**purN, Phosphoribosylglycinamide formyltransferase, Pseudomonas aeruginosa**

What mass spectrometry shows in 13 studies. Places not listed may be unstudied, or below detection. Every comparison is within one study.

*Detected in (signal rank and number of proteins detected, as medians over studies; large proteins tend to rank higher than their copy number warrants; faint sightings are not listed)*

• cultured cells (Pseudomonas aeruginosa with Pseudomonas phage WCHPA-P1)	no. 1500 of 3400 (1 study)
• cultured cells	no. 1500 of 3000 (11 studies, middle half 1200 to 1800)
• cultured cells (Pseudomonas aeruginosa with Pseudomonas phage phiKZ)	no. 1700 of 3000 (2 studies, 1500 to 1800)
• intracellular in epithelial cells (Pseudomonas aeruginosa with Homo sapiens)	no. 2000 of 4200 (1 study)

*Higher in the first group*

• nutrient-replete growth vs 48 h nitrogen starvation, in Pseudomonas aeruginosa UCBPP-PA14 cells in MOPS minimal medium: 2.1-fold (n=4)